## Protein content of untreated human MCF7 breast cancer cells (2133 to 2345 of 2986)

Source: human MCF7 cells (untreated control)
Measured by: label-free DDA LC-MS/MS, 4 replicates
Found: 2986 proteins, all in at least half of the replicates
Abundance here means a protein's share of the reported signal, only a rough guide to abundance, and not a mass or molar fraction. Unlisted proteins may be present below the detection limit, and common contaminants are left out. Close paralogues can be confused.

Nucleoporin p58/p45 (NUP58) [Q9BVL2]: 13 ppm; rRNA methyltransferase 3, mitochondrial (MRM3) [Q9HC36]: 13 ppm, found in 3 of 4; ER membrane protein complex subunit 5 (MMGT1) [Q8N4V1]: 13 ppm; Ubiquitin-conjugating enzyme E2 E1 (UBE2E1/UBE2E2/UBE2E3) [P51965]: 13 ppm, found in 3 of 4; Protein Dr1 (DR1) [Q01658]: 13 ppm; STE20-like serine/threonine-protein kinase (SLK) [Q9H2G2]: 13 ppm; DNA mismatch repair protein Msh6 (MSH6) [P52701]: 13 ppm; Zinc finger CCCH domain-containing protein 4 (ZC3H4) [Q9UPT8]: 13 ppm, found in 3 of 4; ADP-ribosylation factor-like protein 8A (ARL8A) [Q96BM9]: 12 ppm; Sulfhydryl oxidase 1 (QSOX1) [O00391]: 12 ppm; Grancalcin (GCA) [P28676]: 12 ppm; Tetratricopeptide repeat protein 19, mitochondrial (TTC19) [Q6DKK2]: 12 ppm; Serine/threonine-protein phosphatase 1 regulatory subunit 10 (PPP1R10) [Q96QC0]: 12 ppm; Transmembrane emp24 domain-containing protein 5 (TMED5) [Q9Y3A6]: 12 ppm, found in 2 of 4.
Transportin-2 (TNPO2) [O14787]: 12 ppm, found in 3 of 4; Serine hydrolase BPHL (BPHL) [Q86WA6]: 12 ppm; NEDD8-activating enzyme E1 regulatory subunit (NAE1) [Q13564]: 12 ppm; Peroxisomal membrane protein 11B (PEX11B) [O96011]: 12 ppm; Ergosterol biosynthetic protein 28 homolog (ERG28) [Q9UKR5]: 12 ppm; Deoxyguanosine kinase, mitochondrial (DGUOK) [Q16854]: 12 ppm, found in 2 of 4; Zinc finger CCCH-type antiviral protein 1 (ZC3HAV1) [Q7Z2W4]: 12 ppm; SRSF protein kinase 2 (SRPK2) [P78362]: 12 ppm, found in 3 of 4; Rab GTPase-binding effector protein 2 (RABEP2) [Q9H5N1]: 12 ppm; 7SK snRNA methylphosphate capping enzyme (MEPCE) [Q7L2J0]: 12 ppm; Pyridoxal phosphate homeostasis protein (PLPBP) [O94903]: 12 ppm, found in 3 of 4; Acid ceramidase (ASAH1) [Q13510]: 12 ppm; Mitochondrial intermediate peptidase (MIPEP) [Q99797]: 12 ppm; Probable cysteine--tRNA ligase, mitochondrial (CARS2) [Q9HA77]: 12 ppm.
A-kinase anchor protein 8 (AKAP8) [O43823]: 12 ppm; Myomegalin (PDE4DIP) [Q5VU43]: 12 ppm; CTP synthase 1 (CTPS1) [P17812]: 12 ppm; DNA repair protein XRCC1 (XRCC1) [P18887]: 12 ppm; Autophagy protein 5 (ATG5) [Q9H1Y0]: 12 ppm, found in 2 of 4; Apoptosis regulator BAX (BAX) [Q07812]: 12 ppm; Importin subunit alpha-7 (KPNA6/KPNA5) [O60684]: 12 ppm; Kinesin light chain 2 (KLC2) [Q9H0B6]: 12 ppm; LEM domain-containing protein 2 (LEMD2) [Q8NC56]: 12 ppm; Ubiquitin-conjugating enzyme E2 T (UBE2T) [Q9NPD8]: 12 ppm; Biorientation of chromosomes in cell division protein 1-like 1 (BOD1L1) [Q8NFC6]: 12 ppm; Mitogen-activated protein kinase kinase kinase kinase 3 (MAP4K3) [Q8IVH8]: 12 ppm, found in 3 of 4; Pseudouridine-5'-phosphatase (PUDP) [Q08623]: 12 ppm; Large ribosomal subunit protein eL43 (RPL37A) [P61513]: 12 ppm, found in 3 of 4.
Mitogen-activated protein kinase 9 (MAPK9) [P45984]: 12 ppm; Pre-rRNA-processing protein TSR1 homolog (TSR1) [Q2NL82]: 12 ppm; SWI/SNF-related matrix-associated actin-dependent regulator of chromatin subfamily A member 4 (SMARCA4) [P51532]: 12 ppm; ATP synthase F(0) complex subunit k, mitochondrial (ATP5MK) [Q96IX5]: 12 ppm; UDP-glucose 4-epimerase (GALE) [Q14376]: 12 ppm; Dynactin subunit 4 (DCTN4) [Q9UJW0]: 12 ppm; tRNA N6-adenosine threonylcarbamoyltransferase (OSGEP) [Q9NPF4]: 12 ppm; Cyclin-dependent kinase 4 (CDK4) [P11802]: 12 ppm; Iron-sulfur cluster assembly 2 homolog, mitochondrial (ISCA2) [Q86U28]: 12 ppm; NFATC2-interacting protein (NFATC2IP) [Q8NCF5]: 12 ppm; Regulation of nuclear pre-mRNA domain-containing protein 1A (RPRD1A) [Q96P16]: 12 ppm, found in 3 of 4; Golgi SNAP receptor complex member 1 (GOSR1) [O95249]: 12 ppm, found in 2 of 4; Syntaxin-10 (STX10) [O60499]: 12 ppm; Pogo transposable element with ZNF domain (POGZ) [Q7Z3K3]: 12 ppm.
Rho guanine nucleotide exchange factor 1 (ARHGEF1) [Q92888]: 11 ppm, found in 2 of 4; Delta-1-pyrroline-5-carboxylate dehydrogenase, mitochondrial (ALDH4A1) [P30038]: 11 ppm, found in 3 of 4; Peptidyl-prolyl cis-trans isomerase FKBP8 (FKBP8) [Q14318]: 11 ppm; Stomatin (STOM) [P27105]: 11 ppm; Nucleoporin Nup43 (NUP43) [Q8NFH3]: 11 ppm; Protein RRP5 homolog (PDCD11) [Q14690]: 11 ppm; BAG family molecular chaperone regulator 5 (BAG5) [Q9UL15]: 11 ppm; Pre-mRNA-splicing factor 38B (PRPF38B) [Q5VTL8]: 11 ppm, found in 3 of 4; WD repeat-containing protein 46 (WDR46) [O15213]: 11 ppm; N(6)-adenosine-methyltransferase catalytic subunit METTL3 (METTL3) [Q86U44]: 11 ppm, found in 3 of 4; Ganglioside GM2 activator (GM2A) [P17900]: 11 ppm; Ketosamine-3-kinase (FN3KRP) [Q9HA64]: 11 ppm, found in 3 of 4; Dolichol-phosphate mannosyltransferase subunit 1 (DPM1) [O60762]: 11 ppm, found in 2 of 4; Transmembrane protein 33 (TMEM33) [P57088]: 11 ppm, found in 3 of 4.
Persulfide dioxygenase ETHE1, mitochondrial (ETHE1) [O95571]: 11 ppm; Phospholipase A-2-activating protein (PLAA) [Q9Y263]: 11 ppm, found in 3 of 4; Fatty acyl-CoA reductase 1 (FAR1) [Q8WVX9]: 11 ppm; Proteasome assembly chaperone 2 (PSMG2) [Q969U7]: 11 ppm; Mitochondrial chaperone BCS1 (BCS1L) [Q9Y276]: 11 ppm; Conserved oligomeric Golgi complex subunit 3 (COG3) [Q96JB2]: 11 ppm, found in 3 of 4; tRNA (guanine-N(7)-)-methyltransferase (METTL1) [Q9UBP6]: 11 ppm, found in 2 of 4; Partitioning defective 6 homolog beta (PARD6B) [Q9BYG5]: 11 ppm; Unconventional myosin-XVIIIa (MYO18A) [Q92614]: 11 ppm; Periodic tryptophan protein 1 homolog (PWP1) [Q13610]: 11 ppm; DEP domain-containing mTOR-interacting protein (DEPTOR) [Q8TB45]: 11 ppm; NADH dehydrogenase [ubiquinone] 1 alpha subcomplex subunit 10, mitochondrial (NDUFA10) [O95299]: 11 ppm, found in 3 of 4; Nuclear pore complex protein Nup214 (NUP214) [P35658]: 11 ppm; UBX domain-containing protein 7 (UBXN7) [O94888]: 11 ppm.
Negative elongation factor C/D (NELFCD) [Q8IXH7]: 11 ppm; Oxaloacetate tautomerase FAHD2A, mitochondrial (FAHD2A/FAHD2B) [Q96GK7]: 11 ppm; Exosome complex component RRP45 (EXOSC9) [Q06265]: 11 ppm, found in 3 of 4; Mitotic interactor and substrate of PLK1 (MISP) [Q8IVT2]: 11 ppm; Conserved oligomeric Golgi complex subunit 2 (COG2) [Q14746]: 11 ppm, found in 2 of 4; High mobility group protein 20A (HMG20A) [Q9NP66]: 11 ppm; Sigma intracellular receptor 2 (TMEM97) [Q5BJF2]: 11 ppm; Propionyl-CoA carboxylase beta chain, mitochondrial (PCCB) [P05166]: 11 ppm; Transcriptional regulator protein Pur-beta (PURB) [Q96QR8]: 11 ppm, found in 3 of 4; Protein pelota homolog (PELO) [Q9BRX2]: 11 ppm, found in 2 of 4; Phosphoserine phosphatase (PSPH) [P78330]: 11 ppm; Integrin-linked kinase-associated serine/threonine phosphatase 2C (ILKAP) [Q9H0C8]: 11 ppm; Epidermal growth factor receptor substrate 15 (EPS15) [P42566]: 11 ppm; Lysosomal acid phosphatase (ACP2) [P11117]: 11 ppm, found in 3 of 4.
Prostaglandin reductase 1 (PTGR1) [Q14914]: 11 ppm, found in 3 of 4; Serine--tRNA ligase, mitochondrial (SARS2) [Q9NP81]: 11 ppm; RNA-binding protein 42 (RBM42) [Q9BTD8]: 11 ppm; Nuclear pore complex protein Nup98-Nup96 (NUP98) [P52948]: 11 ppm; Xaa-Pro aminopeptidase 1 (XPNPEP1) [Q9NQW7]: 11 ppm; Small ribosomal subunit protein mS22 (MRPS22) [P82650]: 11 ppm; Sorting nexin-12 (SNX12) [Q9UMY4]: 11 ppm, found in 3 of 4; Integrator complex subunit 13 (INTS13) [Q9NVM9]: 11 ppm; Charged multivesicular body protein 2b (CHMP2B) [Q9UQN3]: 11 ppm, found in 2 of 4; Serine protease HTRA2, mitochondrial (HTRA2) [O43464]: 10 ppm; Chromosome alignment-maintaining phosphoprotein 1 (CHAMP1) [Q96JM3]: 10 ppm, found in 3 of 4; Nucleolar protein 9 (NOP9) [Q86U38]: 10 ppm; 60S ribosome subunit biogenesis protein NIP7 homolog (NIP7) [Q9Y221]: 10 ppm, found in 3 of 4; COMM domain-containing protein 9 (COMMD9) [Q9P000]: 10 ppm.
Aldo-keto reductase family 1 member C3 (AKR1C3) [P42330]: 10 ppm, found in 3 of 4; Ena/VASP-like protein (EVL) [Q9UI08]: 10 ppm; DNA-3-methyladenine glycosylase (MPG) [P29372]: 10 ppm; Probable E3 ubiquitin-protein ligase IRF2BPL (IRF2BPL) [Q9H1B7]: 10 ppm, found in 3 of 4; Symplekin (SYMPK) [Q92797]: 10 ppm; 1,4-alpha-glucan-branching enzyme (GBE1) [Q04446]: 10 ppm; PHD finger protein 14 (PHF14) [O94880]: 10 ppm; Cyclin-dependent kinase 11A (CDK11A/CDK11B) [Q9UQ88]: 10 ppm; Mitochondrial inner membrane m-AAA protease component AFG3L2 (AFG3L2) [Q9Y4W6]: 10 ppm; Vacuolar protein sorting-associated protein 52 homolog (VPS52) [Q8N1B4]: 10 ppm, found in 2 of 4; Dolichyl-diphosphooligosaccharide--protein glycosyltransferase subunit STT3A (STT3A) [P46977]: 10 ppm; NADH dehydrogenase [ubiquinone] 1 alpha subcomplex subunit 6 (NDUFA6) [P56556]: 10 ppm, found in 3 of 4; Protein transport protein Sec61 subunit alpha isoform 1 (SEC61A1) [P61619]: 10 ppm, found in 3 of 4; Calcineurin subunit B type 1 (PPP3R1) [P63098]: 10 ppm, found in 3 of 4.
Lambda-crystallin homolog (CRYL1) [Q9Y2S2]: 10 ppm; DnaJ homolog subfamily C member 7 (DNAJC7) [Q99615]: 10 ppm; Supervillin (SVIL) [O95425]: 10 ppm; BolA-like protein 1 (BOLA1) [Q9Y3E2]: 10 ppm, found in 3 of 4; Sorting nexin-6 (SNX6) [Q9UNH7]: 10 ppm; Protein LZIC (LZIC) [Q8WZA0]: 10 ppm; Ras-related protein Rab-31 (RAB31) [Q13636]: 10 ppm; Serine/threonine-protein phosphatase CPPED1 (CPPED1) [Q9BRF8]: 10 ppm; Ribosomal biogenesis protein LAS1L (LAS1L) [Q9Y4W2]: 10 ppm; Telomeric repeat-binding factor 2-interacting protein 1 (TERF2IP) [Q9NYB0]: 10 ppm; Protein phosphatase 1 regulatory subunit 3D (PPP1R3D) [O95685]: 10 ppm, found in 3 of 4; Histidine--tRNA ligase, mitochondrial (HARS2) [P49590]: 10 ppm; Phospholipid hydroperoxide glutathione peroxidase GPX4 (GPX4) [P36969]: 10 ppm, found in 3 of 4; DNA-directed RNA polymerases I, II, and III subunit RPABC5 (POLR2L) [P62875]: 10 ppm.
NEDD8-activating enzyme E1 catalytic subunit (UBA3) [Q8TBC4]: 10 ppm; Protein arginine N-methyltransferase 6 (PRMT6) [Q96LA8]: 10 ppm, found in 3 of 4; Transcription elongation factor A protein-like 4 (TCEAL4) [Q96EI5]: 10 ppm, found in 3 of 4; FAD-linked sulfhydryl oxidase ALR (GFER) [P55789]: 10 ppm; Deoxyribonuclease-2-alpha (DNASE2) [O00115]: 10 ppm, found in 3 of 4; Ribosome biogenesis protein BMS1 homolog (BMS1) [Q14692]: 9.9 ppm; MAGUK p55 subfamily member 7 (MPP7) [Q5T2T1]: 9.9 ppm, found in 3 of 4; Ribonuclease P protein subunit p40 (RPP40) [O75818]: 9.9 ppm, found in 3 of 4; Cap-specific mRNA (nucleoside-2'-O-)-methyltransferase 1 (CMTR1) [Q8N1G2]: 9.9 ppm; OCIA domain-containing protein 1 (OCIAD1) [Q9NX40]: 9.8 ppm, found in 3 of 4; Beta-arrestin-1 (ARRB1) [P49407]: 9.8 ppm, found in 3 of 4; Small ribosomal subunit protein mS40 (MRPS18B) [Q9Y676]: 9.8 ppm; E3 ubiquitin-protein ligase RNF114 (RNF114) [Q9Y508]: 9.8 ppm; Nucleolar protein 11 (NOL11) [Q9H8H0]: 9.8 ppm.
Signal peptidase complex subunit 3 (SPCS3) [P61009]: 9.8 ppm; Malonyl-CoA-acyl carrier protein transacylase, mitochondrial (MCAT) [Q8IVS2]: 9.7 ppm; Enoyl-[acyl-carrier-protein] reductase, mitochondrial (MECR) [Q9BV79]: 9.7 ppm, found in 3 of 4; Ras-related protein Rab-13 (RAB13) [P51153]: 9.7 ppm; Interferon-inducible double-stranded RNA-dependent protein kinase activator A (PRKRA) [O75569]: 9.6 ppm; Platelet-activating factor acetylhydrolase IB subunit beta (PAFAH1B1) [P43034]: 9.6 ppm, found in 3 of 4; Transcriptional coactivator YAP1 (YAP1) [P46937]: 9.6 ppm, found in 3 of 4; Succinate dehydrogenase assembly factor 2, mitochondrial (SDHAF2) [Q9NX18]: 9.6 ppm, found in 3 of 4; Polyhomeotic-like protein 3 (PHC3) [Q8NDX5]: 9.6 ppm; Coiled-coil domain-containing protein 12 (CCDC12) [Q8WUD4]: 9.6 ppm, found in 3 of 4; Protein enabled homolog (ENAH) [Q8N8S7]: 9.6 ppm, found in 3 of 4; Hsp70-binding protein 1 (HSPBP1) [Q9NZL4]: 9.6 ppm; Nesprin-2 (SYNE2) [Q8WXH0]: 9.5 ppm, found in 3 of 4; THO complex subunit 5 (THOC5) [Q13769]: 9.5 ppm.
DnaJ homolog subfamily C member 13 (DNAJC13) [O75165]: 9.5 ppm; SRSF protein kinase 1 (SRPK1) [Q96SB4]: 9.5 ppm, found in 3 of 4; Isocitrate dehydrogenase [NAD] subunit gamma, mitochondrial (IDH3G) [P51553]: 9.5 ppm; RelA-associated inhibitor (PPP1R13L) [Q8WUF5]: 9.5 ppm, found in 3 of 4; U3 small nucleolar ribonucleoprotein protein MPP10 (MPHOSPH10) [O00566]: 9.4 ppm; Arrestin domain-containing protein 1 (ARRDC1) [Q8N5I2]: 9.4 ppm; Striatin (STRN) [O43815]: 9.4 ppm; mRNA cap guanine-N(7) methyltransferase (RNMT) [O43148]: 9.4 ppm; Queuine tRNA-ribosyltransferase catalytic subunit 1 (QTRT1) [Q9BXR0]: 9.4 ppm; Transmembrane 9 superfamily member 2 (TM9SF2) [Q99805]: 9.4 ppm; Peptidyl-prolyl cis-trans isomerase D (PPID) [Q08752]: 9.4 ppm, found in 3 of 4; Coiled-coil-helix-coiled-coil-helix domain-containing protein 2 (CHCHD2/CHCHD2P9) [Q9Y6H1]: 9.3 ppm; Spliceosome-associated protein CWC15 homolog (CWC15) [Q9P013]: 9.3 ppm; Cytoplasmic dynein 1 light intermediate chain 1 (DYNC1LI1) [Q9Y6G9]: 9.3 ppm.
Ras-related protein R-Ras2 (RRAS2) [P62070]: 9.2 ppm; Acyl-coenzyme A thioesterase 9, mitochondrial (ACOT9) [Q9Y305]: 9.2 ppm; SOSS complex subunit C (INIP) [Q9NRY2]: 9.2 ppm; MYND-type zinc finger-containing chromatin reader ZMYND8 (ZMYND8) [Q9ULU4]: 9.1 ppm; COP9 signalosome complex subunit 7b (COPS7B) [Q9H9Q2]: 9.1 ppm, found in 3 of 4; Saccharopine dehydrogenase-like oxidoreductase (SCCPDH) [Q8NBX0]: 9.1 ppm; E3 ubiquitin-protein ligase synoviolin (SYVN1) [Q86TM6]: 9.1 ppm, found in 3 of 4; LanC-like protein 2 (LANCL2) [Q9NS86]: 9 ppm, found in 3 of 4; POU domain, class 2, transcription factor 3 (POU2F3/POU2F2/POU2F1) [Q9UKI9]: 9 ppm; CDP-diacylglycerol--inositol 3-phosphatidyltransferase (CDIPT) [O14735]: 9 ppm; Endoplasmic reticulum aminopeptidase 1 (ERAP1) [Q9NZ08]: 8.9 ppm; Protein numb homolog (NUMB) [P49757]: 8.9 ppm, found in 3 of 4; NADH dehydrogenase [ubiquinone] 1 beta subcomplex subunit 9 (NDUFB9) [Q9Y6M9]: 8.9 ppm, found in 3 of 4; Epididymis-specific alpha-mannosidase (MAN2B2) [Q9Y2E5]: 8.9 ppm.
Transcription factor Sp1 (SP1) [P08047]: 8.9 ppm; Occludin (OCLN) [Q16625]: 8.8 ppm; Mannose-P-dolichol utilization defect 1 protein (MPDU1) [O75352]: 8.8 ppm; E3 ubiquitin-protein ligase ZNF598 (ZNF598) [Q86UK7]: 8.8 ppm; Mitotic spindle assembly checkpoint protein MAD1 (MAD1L1) [Q9Y6D9]: 8.8 ppm; Transmembrane protein 214 (TMEM214) [Q6NUQ4]: 8.8 ppm; Xaa-Pro aminopeptidase 3 (XPNPEP3) [Q9NQH7]: 8.8 ppm; Rab GTPase-binding effector protein 1 (RABEP1) [Q15276]: 8.8 ppm; Small ribosomal subunit protein mS29 (DAP3) [P51398]: 8.7 ppm; General transcription factor 3C polypeptide 1 (GTF3C1) [Q12789]: 8.7 ppm, found in 3 of 4; Dynein axonemal assembly factor 5 (DNAAF5) [Q86Y56]: 8.7 ppm; COX assembly mitochondrial protein homolog (CMC1) [Q7Z7K0]: 8.6 ppm, found in 2 of 4; ADP-ribosylation factor-binding protein GGA1 (GGA1) [Q9UJY5]: 8.6 ppm, found in 2 of 4; RNA polymerase-associated protein LEO1 (LEO1) [Q8WVC0]: 8.6 ppm.
ATPase family AAA domain-containing protein 2 (ATAD2) [Q6PL18]: 8.6 ppm; Ubiquitin-like modifier-activating enzyme ATG7 (ATG7) [O95352]: 8.5 ppm; U3 small nucleolar RNA-associated protein 4 homolog (UTP4) [Q969X6]: 8.5 ppm.